# KMT5A N-lysine methyltransferase KMT5A in Homo sapiens

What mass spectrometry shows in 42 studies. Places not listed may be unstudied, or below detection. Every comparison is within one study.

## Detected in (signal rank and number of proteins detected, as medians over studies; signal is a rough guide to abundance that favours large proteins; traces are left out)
- T-REx-293 cells | no. 3600 of 8900 (1 study)
- peripheral blood mononuclear cells | no. 4100 of 6600 (1 study)
- HEK293 cells | no. 4700 of 8700 (1 study)
- K562 cells | no. 4400 of 7400 (6 studies, 2300 to 5000)
- KG-1a cells | no. 4000 of 6000 (1 study)
- urothelial cells (Homo sapiens with BK polyomavirus) | no. 5000 of 7500 (1 study)
- renal proximal tubular epithelial cells | no. 5200 of 7500 (1 study)
- HAP1 cells | no. 5300 of 7600 (1 study)
- Flp-In T-REx 293 cells | no. 5700 of 8300 (1 study)
- colorectal tumor | no. 6400 of 10000 (1 study)

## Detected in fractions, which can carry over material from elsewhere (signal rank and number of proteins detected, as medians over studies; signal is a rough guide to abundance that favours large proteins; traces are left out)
- RPE1 cells, chromatin | no. 1400 of 4600 (1 study)

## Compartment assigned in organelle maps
- nucleus | NCI-H1568 cells, NCI-H1975 cells, NCI-H2009 cells, NCI-H727 cells, HEK293 cells

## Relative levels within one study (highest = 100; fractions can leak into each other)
- HCC1419 cells 100, HCC1143 cells 81, SUM149PT cells 74, BT-20 cells 66, down to MDA-MB-157 cells 57
- MDA-MB-453 cells 100, SUM185PE cells 84, MDA-MB-231 cells 79, BT-549 cells 68, down to HCC1937 cells 54

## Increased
- human HEK293T cells | chronic heat stress 39 °C for 1 day vs 37 °C, wild type | 1.8× (n=3)
- human HEK293T cells | chronic heat stress 39 °C for 4 days vs 37 °C, wild type | 1.6× (n=3)
- human HEK293T cells | miR-34a vs negative control siRNA | 1.3× (n=5)
- human HEK293T cells | MG132 vs DMSO in cysteine-free medium | 1.8× (n=4)
- human IMR90 lung fibroblasts | 8 uM Bortezomib (4 h) vs untreated, senescent cells | 2.3× (n=4)
- human Ff-I01 iPSCs differentiated into hepatocyte-like cells in 2D culture | day 7 of differentiation vs day 0 iPSCs | 3.9× (n=3)
- human Ff-I01 iPSCs differentiated into hepatocyte-like cells in 2D culture | day 9 of differentiation vs day 0 iPSCs | 2.2× (n=3)
- human Ff-I01 iPSCs differentiated into hepatocyte-like cells in 2D culture | day 11 of differentiation vs day 0 iPSCs | 2.6× (n=3)
- human Ff-I01 iPSCs differentiated into hepatocyte-like cells in 2D culture | day 13 of differentiation vs day 0 iPSCs | 2.7× (n=3)
- human Ff-I01 iPSCs differentiated into hepatocyte-like cells in 2D culture | day 17 of differentiation vs day 0 iPSCs | 2.9× (n=2)
- human OPM2 multiple myeloma cells | 3 nM carfilzomib (16 h) vs DMSO | 1.6× (n=3)
- human OV231 ovarian cancer cells | wheldone (1 µM, 24 h) vs DMSO | 2× (n=3)
- human OV81.2 ovarian cancer cells | wheldone (1 µM, 24 h) vs DMSO | 2.2× (n=3)

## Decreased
- human A375 melanoma cells | riboflavin-deficient vs 1 µM riboflavin medium, 96 h | 1.5× (n=5)
- primary B cells isolated from human peripheral blood and cultured | EBV infection (4 days) vs uninfected | 1.9× (n=3)
- primary B cells isolated from human peripheral blood and cultured | EBV infection (7 days) vs uninfected | 1.7× (n=3)
- primary B cells isolated from human peripheral blood and cultured | EBV infection (14 days) vs uninfected | 1.4× (n=3)
- human Calu-3 lung adenocarcinoma cells | alpha variant SARS-CoV-2 (3 days) vs not infected | 1.3× (n=3)
- human Calu-3 lung adenocarcinoma cells | ancestral SARS-CoV-2 (7 days) vs not infected | 1.3× (n=3)
- cultured human cells | covalent PIN1 inhibitor CL71 vs DMSO | 1.4× (n=2)
- human HEK293 wild-type cells | hypoxia (1% O2, 1 week) vs normoxia (21% O2) | quantified only in Normoxia (n=3)
- human HEK293T cells | chronic heat stress 39 °C for 1 day vs 37 °C, Hsp90β knockout | 1.5× (n=3)
- human HMC3 microglial cells | narciclasine (24 h) vs DMSO | 2× (n=3)
- human HMC3 microglial cells | Torin2 (24 h) vs DMSO | 5.5× (n=3)
- human HT29 colorectal cancer cells | PHD2 and GSTP1 double knockout vs control | 1.7× (n=3)
- human IMR90 lung fibroblasts | replicative senescence vs proliferative | 1.8× (n=4)
- human induced pluripotent stem cells 201B7 vs human dermal fibroblasts HDF1388 in culture | iPSC 201B7 vs parental dermal fibroblasts | quantified only in Fibroblasts (n=3)
- human MCF7 breast cancer cells | STARD7 shRNA knockdown vs control shRNA | 1.7× (n=3)
- human NCI-H1944 lung adenocarcinoma cells | IFN-γ (24 h) vs no IFN-γ, both with PTP4A1 siRNA | 1.8× (n=3)
- human NCI-H1944 lung adenocarcinoma cells | IFN-γ (48 h) vs no IFN-γ, both with PTP4A1 siRNA | 2.3× (n=3)
- human OMM2.5 uveal melanoma cells expressing Cas9 with a doxycycline-inducible CDS2 sgRNA | doxycycline-induced CDS2 knockout vs DMSO vehicle | 1.7× (n=3)
- human PaTu-8988T pancreatic cancer cells | 5 uM brequinar (24 h) vs DMSO | 1.7× (n=3)
- human PSN1 pancreatic cancer cells | JNJ-64619178 plus indisulam (96 h) vs DMSO | 1.6× (n=8)
- human SW1222 colorectal cancer cells | hypoxia vs normoxia, both at pH 6.4 | 2.1× (n=3)

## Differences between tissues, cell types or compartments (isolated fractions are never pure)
- Homo sapiens CD4+ T cells | nucleus vs cytosol, resting cells | 12× higher (n=3)

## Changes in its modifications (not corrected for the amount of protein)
- S100 phosphorylation (Q9NQR1): human BL-2 Burkitt lymphoma cells | 30 min anti-IgM stimulation vs unstimulated, both with DMSO solvent | 2.2× lower (n=2)
- T181 phosphorylation (Q9NQR1): human SW-480 colorectal adenocarcinoma cells | LB-100 (4 µM, 12 h) vs untreated | 2.8× higher (n=4)